CBP2 Cytochrome B pre-mRNA-processing protein 2 in Saccharomyces cerevisiae [P03874]

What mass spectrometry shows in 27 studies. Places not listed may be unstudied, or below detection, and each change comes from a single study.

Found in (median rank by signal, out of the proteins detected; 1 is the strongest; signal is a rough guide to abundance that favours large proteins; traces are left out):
  cultured cells: #2400 of 3800 (18 studies, middle half 2000 to 2500)

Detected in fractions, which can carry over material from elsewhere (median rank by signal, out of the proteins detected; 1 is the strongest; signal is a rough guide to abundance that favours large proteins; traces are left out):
  cultured cells, mitochondria: #400 of 1400 (3 studies, 270 to 610)

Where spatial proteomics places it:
  mitochondrion: yeast cells

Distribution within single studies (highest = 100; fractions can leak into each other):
  fractions of cultured cells: 3,000 g pellet 100, 1,000 g pellet 80, 6,000 g pellet 27

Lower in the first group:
  desiccated and rehydrated soluble fraction vs total lysate — clarified lysate of Saccharomyces cerevisiae BY4742 cells from log-phase culture — 1.6× (n=3)

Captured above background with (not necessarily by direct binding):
  HA-PUB1 WT pull-down vs background control pull-down — anti-HA pull-downs from Saccharomyces cerevisiae cell lysates — 5.4× (n=5)
  telomeric DNA bait vs control DNA bait pull-down — pull-downs with DNA baits from soluble protein extracts of wild-type Saccharomyces cerevisiae cells — 32× (n=4)
  GFP-Atg11 pull-down vs GFP alone — anti-GFP pull-downs from phosphate-starved Saccharomyces cerevisiae cells — quantified only in Atg11 with Pho81 (n=4)
  FLAG-tagged Jlp2 pull-down vs HA-tagged Jlp2 control — anti-FLAG pull-downs from Saccharomyces cerevisiae cells — 13× (n=4)